== Chlamydomonas reinhardtii CHLRE_01g020918v5, Peptidase M16C associated domain-containing protein ==

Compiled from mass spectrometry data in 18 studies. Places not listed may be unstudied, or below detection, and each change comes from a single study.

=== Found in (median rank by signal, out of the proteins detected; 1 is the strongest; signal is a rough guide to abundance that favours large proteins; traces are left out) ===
• cultured cells — no. 280 of 2300 (15 studies, middle half 170 to 570)

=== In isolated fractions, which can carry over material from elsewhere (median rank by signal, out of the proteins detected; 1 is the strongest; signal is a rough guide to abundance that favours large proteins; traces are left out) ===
• cultured cells, thylakoids — no. 260 of 2200 (1 study)

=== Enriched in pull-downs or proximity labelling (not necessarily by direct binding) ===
• HA-tagged uL5 pull-down (chloramphenicol) vs untagged control pull-down [anti-HA pull-downs from Chlamydomonas reinhardtii cells]: 9.7-fold (n=3)
• HA-tagged uS3 pull-down (chloramphenicol) vs wild-type untagged control pull-down [anti-HA pull-downs from Chlamydomonas reinhardtii cells]: 23-fold (n=3)
• uL5c-HA pull-down vs untagged control, both at 25 °C [anti-HA pull-downs of plastid ribosomes (uL5c-HA) from Chlamydomonas reinhardtii CC-1690 cells vs anti-HA pull-downs from Chlamydomonas reinhardtii CC-1690 cells without HA-tagged protein]: 74-fold (n=3)
• uL5c-HA pull-down vs untagged control, both after 15 min at 40 °C [anti-HA pull-downs of plastid ribosomes (uL5c-HA) from Chlamydomonas reinhardtii CC-1690 cells vs anti-HA pull-downs from Chlamydomonas reinhardtii CC-1690 cells without HA-tagged protein]: 16-fold (n=3)
• uL5c-HA pull-down vs untagged control, both after 180 min at 40 °C [anti-HA pull-downs of plastid ribosomes (uL5c-HA) from Chlamydomonas reinhardtii CC-1690 cells vs anti-HA pull-downs from Chlamydomonas reinhardtii CC-1690 cells without HA-tagged protein]: 99-fold (n=3)